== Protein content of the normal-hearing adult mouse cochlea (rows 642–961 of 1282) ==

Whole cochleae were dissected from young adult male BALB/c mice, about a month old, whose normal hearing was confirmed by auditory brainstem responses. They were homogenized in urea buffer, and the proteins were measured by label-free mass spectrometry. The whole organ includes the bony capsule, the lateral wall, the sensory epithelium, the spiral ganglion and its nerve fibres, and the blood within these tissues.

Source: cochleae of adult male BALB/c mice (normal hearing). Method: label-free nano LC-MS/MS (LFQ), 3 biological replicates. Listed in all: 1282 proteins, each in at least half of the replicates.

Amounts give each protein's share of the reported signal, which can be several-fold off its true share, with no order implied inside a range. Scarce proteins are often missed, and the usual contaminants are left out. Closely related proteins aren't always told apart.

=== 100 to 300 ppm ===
gene,accession,name
Acly,Q91V92,ATP-citrate synthase
Akr7a2,Q8CG76,Aflatoxin B1 aldehyde reductase member 2
Aldh3a1,P47739,"Aldehyde dehydrogenase, dimeric NADP-preferring"
Arl3,Q9WUL7,ADP-ribosylation factor-like protein 3
Atp1b1,P14094,Sodium/potassium-transporting ATPase subunit beta-1
Atp6v1e1,P50518,V-type proton ATPase subunit E 1
Bdh2,Q8JZV9,Dehydrogenase/reductase SDR family member 6
Cnbp,P53996,CCHC-type zinc finger nucleic acid binding protein
Cnn2,Q08093,Calponin-2
Copg1,Q9QZE5,Coatomer subunit gamma-1
Cops4,O88544,COP9 signalosome complex subunit 4
Cpq,Q9WVJ3,Carboxypeptidase Q
Ddah1,Q9CWS0,"N(G),N(G)-dimethylarginine dimethylaminohydrolase 1"
Ddb1,Q3U1J4,DNA damage-binding protein 1
Dlst,Q9D2G2,"Dihydrolipoyllysine-residue succinyltransferase component of 2-oxoglutarate dehydrogenase complex, mitochondrial"
Ehd3,Q9QXY6,EH domain-containing protein 3
Eif4a2,P10630,Eukaryotic initiation factor 4A-II
Eif6,O55135,Eukaryotic translation initiation factor 6
Elavl1,P70372,ELAV-like protein 1
Eml2,Q7TNG5,Echinoderm microtubule-associated protein-like 2
Erp29,P57759,Endoplasmic reticulum resident protein 29
Fabp5,Q05816,Fatty acid-binding protein 5
Fgb,Q8K0E8,Fibrinogen beta chain
Galk1,Q9R0N0,Galactokinase
Gart,Q64737,Trifunctional purine biosynthetic protein adenosine-3
Glrx,Q9QUH0,Glutaredoxin-1
Glrx3,Q9CQM9,Glutaredoxin-3
Gpd1,P13707,"Glycerol-3-phosphate dehydrogenase [NAD(+)], cytoplasmic"
Gpd1l,Q3ULJ0,Glycerol-3-phosphate dehydrogenase 1-like protein
H1-2,P15864,Histone H1.2
H1-5,P43276,Histone H1.5
Itpa,Q9D892,Inosine triphosphate pyrophosphatase
Kars1,Q99MN1,Lysine--tRNA ligase
Krt7,Q9DCV7,"Keratin, type II cytoskeletal 7"
Lrpap1,P55302,Alpha-2-macroglobulin receptor-associated protein
Mapk1,P63085,Mitogen-activated protein kinase 1
Mapk3,Q63844,Mitogen-activated protein kinase 3
Nap1l4,Q78ZA7,Nucleosome assembly protein 1-like 4
Ndufa8,Q9DCJ5,NADH dehydrogenase [ubiquinone] 1 alpha subcomplex subunit 8
Ola1,Q9CZ30,Obg-like ATPase 1
Pcolce,Q61398,Procollagen C-endopeptidase enhancer 1
Pdcd6,P12815,Programmed cell death protein 6
Pgm2,Q7TSV4,Phosphopentomutase
Psmc5,P62196,26S proteasome regulatory subunit 8
Psmd11,Q8BG32,26S proteasome non-ATPase regulatory subunit 11
Psmd7,P26516,26S proteasome non-ATPase regulatory subunit 7
Pspc1,Q8R326,Paraspeckle component 1
Pura,P42669,Transcriptional activator protein Pur-alpha
Rcn1,Q05186,Reticulocalbin-1
Rcn2,Q8BP92,Reticulocalbin-2
Rdx,P26043,Radixin
Rhoa/Rhoc,Q9QUI0,Transforming protein RhoA
Rpl6,P47911,Large ribosomal subunit protein eL6
Rpl7,P14148,Large ribosomal subunit protein uL30
Rps18,P62270,Small ribosomal subunit protein uS13
Sdhb,Q9CQA3,"Succinate dehydrogenase [ubiquinone] iron-sulfur subunit, mitochondrial"
Serpinc1,P32261,Antithrombin-III
Snx1,Q9WV80,Sorting nexin-1
Strap,Q9Z1Z2,Serine-threonine kinase receptor-associated protein
Suclg1,Q9WUM5,"Succinate--CoA ligase [ADP/GDP-forming] subunit alpha, mitochondrial"
Timm13,P62075,Mitochondrial import inner membrane translocase subunit Tim13
Tpd52l2,Q9CYZ2,Tumor protein D54
Ube2l3,P68037,Ubiquitin-conjugating enzyme E2 L3
Vps29,Q9QZ88,Vacuolar protein sorting-associated protein 29
Vta1,Q9CR26,Vacuolar protein sorting-associated protein VTA1 homolog

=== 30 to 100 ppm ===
gene,accession,description
Aars1,Q8BGQ7,"Alanine--tRNA ligase, cytoplasmic"
Acaa1a/Acaa1b,Q921H8,"3-ketoacyl-CoA thiolase A, peroxisomal"
Acadsb,Q9DBL1,"Short/branched chain specific acyl-CoA dehydrogenase, mitochondrial"
Acadvl,P50544,"Very long-chain specific acyl-CoA dehydrogenase, mitochondrial"
Acot7,Q91V12,Cytosolic acyl coenzyme A thioester hydrolase
Acp5,Q05117,Tartrate-resistant acid phosphatase type 5
Add3,Q9QYB5,Gamma-adducin
Adss2,P46664,Adenylosuccinate synthetase isozyme 2
Aif1l,Q9EQX4,Allograft inflammatory factor 1-like
Aimp1,P31230,Aminoacyl tRNA synthase complex-interacting multifunctional protein 1
Ak2,Q9WTP6,"Adenylate kinase 2, mitochondrial"
Ak3,Q9WTP7,"GTP:AMP phosphotransferase AK3, mitochondrial"
Anp32a,O35381,Acidic leucine-rich nuclear phosphoprotein 32 family member A
Anxa3,O35639,Annexin A3
Ap2a2,P17427,AP-2 complex subunit alpha-2
Apcs,P12246,Serum amyloid P-component
Apeh,Q8R146,Acylamino-acid-releasing enzyme
App,P12023,Amyloid-beta precursor protein
Arpc5l,Q9D898,Actin-related protein 2/3 complex subunit 5-like protein
As3mt,Q91WU5,Arsenite methyltransferase
Asrgl1,Q8C0M9,Isoaspartyl peptidase/L-asparaginase
Atp5pd,Q9DCX2,"ATP synthase peripheral stalk subunit d, mitochondrial"
Atp6v1g1,Q9CR51,V-type proton ATPase subunit G 1
Bcat2,O35855,"Branched-chain-amino-acid aminotransferase, mitochondrial"
Blvra,Q9CY64,Biliverdin reductase A
Bpgm,P15327,Bisphosphoglycerate mutase
Bpnt1,Q9Z0S1,"3'(2'),5'-bisphosphate nucleotidase 1"
Bub3,Q9WVA3,Mitotic checkpoint protein BUB3
Ca13,Q9D6N1,Carbonic anhydrase 13
Capn1,O35350,Calpain-1 catalytic subunit
Cast,P51125,Calpastatin
Cavin1,O54724,Caveolae-associated protein 1
Ccar2,Q8VDP4,Cell cycle and apoptosis regulator protein 2
Cdc42,P60766,Cell division control protein 42 homolog
Cdv3,Q4VAA2,Protein CDV3
Ces1d,Q8VCT4,Carboxylesterase 1D
Cfh,P06909,Complement factor H
Chmp4b,Q9D8B3,Charged multivesicular body protein 4b
Ckap4,Q8BMK4,Cytoskeleton-associated protein 4
Col11a1,Q61245,Collagen alpha-1(XI) chain
Col12a1,Q60847,Collagen alpha-1(XII) chain
Copb1,Q9JIF7,Coatomer subunit beta
Copb2,O55029,Coatomer subunit beta'
Cops8,Q8VBV7,COP9 signalosome complex subunit 8
Coro1c,Q9WUM4,Coronin-1C
Coro7,Q9D2V7,Coronin-7
Crip1,P63254,Cysteine-rich protein 1
Csad,Q9DBE0,Cysteine sulfinic acid decarboxylase
Ctbp1,O88712,C-terminal-binding protein 1
Cthrc1,Q9D1D6,Collagen triple helix repeat-containing protein 1
Ctnnb1,Q02248,Catenin beta-1
Ctnnd1,P30999,Catenin delta-1
Ctsa,P16675,Lysosomal protective protein
Ctsh,P49935,Pro-cathepsin H
Dars1,Q922B2,"Aspartate--tRNA ligase, cytoplasmic"
Dctn1,O08788,Dynactin subunit 1
Ddx19a,Q61655,ATP-dependent RNA helicase DDX19A
Decr1,Q9CQ62,"2,4-dienoyl-CoA reductase [(3E)-enoyl-CoA-producing], mitochondrial"
Dnase1,P49183,Deoxyribonuclease-1
Dnm1l,Q8K1M6,Dynamin-1-like protein
Dnm2,P39054,Dynamin-2
Dnpep,Q9Z2W0,Aspartyl aminopeptidase
Dpp3,Q99KK7,Dipeptidyl peptidase 3
Dusp3,Q9D7X3,Dual specificity protein phosphatase 3
Dync1i2,O88487,Cytoplasmic dynein 1 intermediate chain 2
Ech1,O35459,"Delta(3,5)-Delta(2,4)-dienoyl-CoA isomerase, mitochondrial"
Efemp1,Q8BPB5,EGF-containing fibulin-like extracellular matrix protein 1
Efemp2,Q9WVJ9,EGF-containing fibulin-like extracellular matrix protein 2
Eif3b,Q8JZQ9,Eukaryotic translation initiation factor 3 subunit B
Eif4a3,Q91VC3,Eukaryotic initiation factor 4A-III
Eif4b,Q8BGD9,Eukaryotic translation initiation factor 4B
Eloc,P83940,Elongin-C
Eprs1,Q8CGC7,Bifunctional glutamate/proline--tRNA ligase
Etf1,Q8BWY3,Eukaryotic peptide chain release factor subunit 1
Etfdh,Q921G7,"Electron transfer flavoprotein-ubiquinone oxidoreductase, mitochondrial"
Ewsr1,Q61545,RNA-binding protein EWS
Fabp7,P51880,"Fatty acid-binding protein, brain"
Fah,P35505,Fumarylacetoacetase
Farsa,Q8C0C7,Phenylalanine--tRNA ligase alpha subunit
Farsb,Q9WUA2,Phenylalanine--tRNA ligase beta subunit
Fgg,Q8VCM7,Fibrinogen gamma chain
Fkbp10,Q61576,Peptidyl-prolyl cis-trans isomerase FKBP10
Ftl1,P29391,Ferritin light chain 1
Galm,Q8K157,Galactose mutarotase
Gclm,O09172,Glutamate--cysteine ligase regulatory subunit
Glrx5,Q80Y14,"Glutaredoxin-related protein 5, mitochondrial"
Gmps,Q3THK7,GMP synthase [glutamine-hydrolyzing]
Gnai2,P08752,Guanine nucleotide-binding protein G(i) subunit alpha-2
Gorasp2,Q99JX3,Golgi reassembly-stacking protein 2
Gpd2,Q64521,"Glycerol-3-phosphate dehydrogenase, mitochondrial"
Grcc10,O35127,Protein C10
Gspt1/Gspt2,Q8R050,Eukaryotic peptide chain release factor GTP-binding subunit ERF3A
H1-1,P43275,Histone H1.1
Hagh,Q99KB8,"Hydroxyacylglutathione hydrolase, mitochondrial"
Hcfc1,Q61191,Host cell factor 1
Hdgf,P51859,Hepatoma-derived growth factor
Hexa,P29416,Beta-hexosaminidase subunit alpha
Hexb,P20060,Beta-hexosaminidase subunit beta
Hibadh,Q99L13,"3-hydroxyisobutyrate dehydrogenase, mitochondrial"
Hk1,P17710,Hexokinase-1
Hmbs,P22907,Porphobilinogen deaminase
Hnrnph2,P70333,Heterogeneous nuclear ribonucleoprotein H2
Hp,Q61646,Haptoglobin
Hp1bp3,Q3TEA8,Heterochromatin protein 1-binding protein 3
Hprt1,P00493,Hypoxanthine-guanine phosphoribosyltransferase
Hspa1a/Hspa1b,Q61696,Heat shock 70 kDa protein 1A
Hspa2,P17156,Heat shock-related 70 kDa protein 2
Idh3g,P70404,"Isocitrate dehydrogenase [NAD] subunit gamma 1, mitochondrial"
Ighm,P01872,Immunoglobulin heavy constant mu
Ilf2,Q9CXY6,Interleukin enhancer-binding factor 2
Ilk,O55222,Scaffold protein ILK
Impdh2,P24547,Inosine-5'-monophosphate dehydrogenase 2
Isoc2a,P85094,Isochorismatase domain-containing protein 2A
Itih2,Q61703,Inter-alpha-trypsin inhibitor heavy chain H2
Kif5b,Q61768,Kinesin-1 heavy chain
Lamc1,P02468,Laminin subunit gamma-1
Lamtor3,O88653,Ragulator complex protein LAMTOR3
Lima1,Q9ERG0,LIM domain and actin-binding protein 1
Lims1,Q99JW4,LIM and senescent cell antigen-like-containing domain protein 1
Lsm2,O35900,U6 snRNA-associated Sm-like protein LSm2
Lsm3,P62311,U6 snRNA-associated Sm-like protein LSm3
Lsm5,P62322,U6 snRNA-associated Sm-like protein LSm5
Lypla1,P97823,Acyl-protein thioesterase 1
Macroh2a1,Q9QZQ8,Core histone macro-H2A.1
Manf,Q9CXI5,Mesencephalic astrocyte-derived neurotrophic factor
Map2k1,P31938,Dual specificity mitogen-activated protein kinase kinase 1
Marcksl1,P28667,MARCKS-related protein
Mat2a,Q3THS6,S-adenosylmethionine synthase isoform type-2
Mavs,Q8VCF0,Mitochondrial antiviral-signaling protein
Me1,P06801,NADP-dependent malic enzyme
Mfap4,Q9D1H9,Microfibril-associated glycoprotein 4
Mmp9,P41245,Matrix metalloproteinase-9
Mpp1,P70290,55 kDa erythrocyte membrane protein
Mt3,P28184,Metallothionein-3
Mvp,Q9EQK5,Major vault protein
Myg1,Q9JK81,MYG1 exonuclease
Myh4,Q5SX39,Myosin-4
Nasp,Q99MD9,Nuclear autoantigenic sperm protein
Naxd,Q9CZ42,ATP-dependent (S)-NAD(P)H-hydrate dehydratase
Ndrg2,Q9QYG0,Protein NDRG2
Ndufa10,Q99LC3,"NADH dehydrogenase [ubiquinone] 1 alpha subcomplex subunit 10, mitochondrial"
Ndufa5,Q9CPP6,NADH dehydrogenase [ubiquinone] 1 alpha subcomplex subunit 5
Ndufa6,Q9CQZ5,NADH dehydrogenase [ubiquinone] 1 alpha subcomplex subunit 6
Ndufs8,Q8K3J1,"NADH dehydrogenase [ubiquinone] iron-sulfur protein 8, mitochondrial"
Nedd8,P29595,Ubiquitin-like protein NEDD8
Niban2,Q8R1F1,Protein Niban 2
Nipsnap2,O55126,Protein NipSnap homolog 2
Nit2,Q9JHW2,Omega-amidase NIT2
Npc2,Q9Z0J0,NPC intracellular cholesterol transporter 2
Nt5c,Q9JM14,"5'(3')-deoxyribonucleotidase, cytosolic type"
Nutf2,P61971,Nuclear transport factor 2
Omd,O35103,Osteomodulin
Ostf1,Q62422,Osteoclast-stimulating factor 1
Pafah1b1,P63005,Platelet-activating factor acetylhydrolase IB subunit beta
Pafah1b3,Q61205,Platelet-activating factor acetylhydrolase IB subunit alpha1
Pc,Q05920,"Pyruvate carboxylase, mitochondrial"
Pck2,Q8BH04,"Phosphoenolpyruvate carboxykinase [GTP], mitochondrial"
Pcmt1,P23506,Protein-L-isoaspartate(D-aspartate) O-methyltransferase
Pdlim1,O70400,PDZ and LIM domain protein 1
Pdlim2,Q8R1G6,PDZ and LIM domain protein 2
Pdlim5,Q8CI51,PDZ and LIM domain protein 5
Pfdn1,Q9CWM4,Prefoldin subunit 1
Pfn2,Q9JJV2,Profilin-2
Phb2,O35129,Prohibitin-2
Pitpna,P53810,Phosphatidylinositol transfer protein alpha isoform
Plpbp,Q9Z2Y8,Pyridoxal phosphate homeostasis protein
Ppid,Q9CR16,Peptidyl-prolyl cis-trans isomerase D
Ppp1ca,P62137,Serine/threonine-protein phosphatase PP1-alpha catalytic subunit
Ppt1,O88531,Palmitoyl-protein thioesterase 1
Prep,Q9QUR6,Prolyl endopeptidase
Prkar2b,P31324,cAMP-dependent protein kinase type II-beta regulatory subunit
Prmt1,Q9JIF0,Protein arginine N-methyltransferase 1
Psip1,Q99JF8,PC4 and SFRS1-interacting protein
Psmb1,O09061,Proteasome subunit beta type-1
Psmb2,Q9R1P3,Proteasome subunit beta type-2
Psmb3,Q9R1P1,Proteasome subunit beta type-3
Psmb5,O55234,Proteasome subunit beta type-5
Psmb7,P70195,Proteasome subunit beta type-7
Psmc1,P62192,26S proteasome regulatory subunit 4
Psmd1,Q3TXS7,26S proteasome non-ATPase regulatory subunit 1
Psmd13,Q9WVJ2,26S proteasome non-ATPase regulatory subunit 13
Psmd14,O35593,26S proteasome non-ATPase regulatory subunit 14
Psmd9,Q9CR00,26S proteasome non-ATPase regulatory subunit 9
Ptgr1,Q91YR9,Prostaglandin reductase 1
Puf60,Q3UEB3,Poly(U)-binding-splicing factor PUF60
Rab14,Q91V41,Ras-related protein Rab-14
Rad23b,P54728,UV excision repair protein RAD23 homolog B
Rap1b/Rap1a,Q99JI6,Ras-related protein Rap-1b
Rbbp7,Q60973,Histone-binding protein RBBP7
Rbm14,Q8C2Q3,RNA-binding protein 14
Rbmxl1,Q91VM5,"RNA binding motif protein, X-linked-like-1"
Retnlg,Q8K426,Resistin-like gamma
Rnaset2b/Rnaset2a,C0HKG6,Ribonuclease T2-B
Rnpep,Q8VCT3,Aminopeptidase B
Rpl18a,P62717,Large ribosomal subunit protein eL20
Rpl27,P61358,Large ribosomal subunit protein eL27
Rpl3,P27659,Large ribosomal subunit protein uL3
Rpl5,P47962,Large ribosomal subunit protein uL18
Rpl9,P51410,Large ribosomal subunit protein uL6
Rps10,P63325,Small ribosomal subunit protein eS10
Rps11,P62281,Small ribosomal subunit protein uS17
Rps15a,P62245,Small ribosomal subunit protein uS8
Rps19,Q9CZX8,Small ribosomal subunit protein eS19
Rps27/Rps27l,Q6ZWU9,Small ribosomal subunit protein eS27
Rps5,P97461,Small ribosomal subunit protein uS7
Rps6,P62754,Small ribosomal subunit protein eS6
Rps8,P62242,Small ribosomal subunit protein eS8
Samhd1,Q60710,Deoxynucleoside triphosphate triphosphohydrolase SAMHD1
Sarnp,Q9D1J3,SAP domain-containing ribonucleoprotein
Scfd1,Q8BRF7,Sec1 family domain-containing protein 1
Scrn1,Q9CZC8,Secernin-1
Sec13,Q9D1M0,Protein SEC13 homolog
Sec22b,O08547,Vesicle-trafficking protein SEC22b
Sec23a,Q01405,Protein transport protein Sec23A
Sephs1,Q8BH69,"Selenide, water dikinase 1"
Septin5,Q9Z2Q6,Septin-5
Septin8,Q8CHH9,Septin-8
Serbp1,Q9CY58,SERPINE1 mRNA-binding protein 1
Serpinb6,Q60854,Serpin B6
Sf3a1,Q8K4Z5,Splicing factor 3A subunit 1
Sgta,Q8BJU0,Small glutamine-rich tetratricopeptide repeat-containing protein alpha
Sh3gl1,Q62419,Endophilin-A2
Slc4a10,Q5DTL9,Sodium-driven chloride bicarbonate exchanger
Smc1a,Q9CU62,Structural maintenance of chromosomes protein 1A
Sncg,Q9Z0F7,Gamma-synuclein
Snrpd3,P62320,Small nuclear ribonucleoprotein Sm D3
Snx12,O70493,Sorting nexin-12
Snx5,Q9D8U8,Sorting nexin-5
Spp1,P10923,Osteopontin
Srm,Q64674,Spermidine synthase
Ssb,P32067,Lupus La protein homolog
Stoml2,Q99JB2,"Stomatin-like protein 2, mitochondrial"
Stx7,O70439,Syntaxin-7
Timm8a1,Q9WVA2,Mitochondrial import inner membrane translocase subunit Tim8 A
Tjp1,P39447,Tight junction protein 1
Tmod1,P49813,Tropomodulin-1
Tollip,Q9QZ06,Toll-interacting protein
Tppp3,Q9CRB6,Tubulin polymerization-promoting protein family member 3
Tsc22d1,P62500,TSC22 domain family protein 1
Tsn,Q62348,Translin
Tubb4a,Q9D6F9,Tubulin beta-4A chain
Txndc12,Q9CQU0,Thioredoxin domain-containing protein 12
Uba2,Q9Z1F9,SUMO-activating enzyme subunit 2
Ube2i,P63280,SUMO-conjugating enzyme UBC9
Ube2m,P61082,NEDD8-conjugating enzyme Ubc12
Ubqln2,Q9QZM0,Ubiquilin-2
Ubxn1,Q922Y1,UBX domain-containing protein 1
Uso1,Q9Z1Z0,General vesicular transport factor p115
Vapb,Q9QY76,Vesicle-associated membrane protein-associated protein B
Vars1,Q9Z1Q9,Valine--tRNA ligase
Vdac2,Q60930,Non-selective voltage-gated ion channel VDAC2
Vwa5a,Q99KC8,von Willebrand factor A domain-containing protein 5A
Wars1,P32921,"Tryptophan--tRNA ligase, cytoplasmic"
Ybx1,P62960,Y-box-binding protein 1
Zpld1,Q8BGZ8,Zona pellucida-like domain-containing protein 1